**Bacillus subtilis HTH-type transcriptional repressor MdtR (mdtR)**

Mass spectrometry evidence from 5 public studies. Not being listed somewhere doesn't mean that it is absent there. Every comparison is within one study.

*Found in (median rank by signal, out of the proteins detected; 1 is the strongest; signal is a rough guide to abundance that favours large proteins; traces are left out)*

- cultured cells — no. 1100 of 1800 (3 studies, 1000 to 1200)
- pellicle biofilm — no. 1600 of 2500 (1 study)

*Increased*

- pellicle biofilm of Bacillus subtilis NCIB 3610 | 20 h vs 8 h of biofilm growth | 3.3× (n=3)

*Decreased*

- Bacillus subtilis PY79 cells with clean deletion of rsbRA-rsbS and all other stressosome components | 3% ethanol (60 min) vs untreated, in stressosome deletion strain | 1.6× (n=3)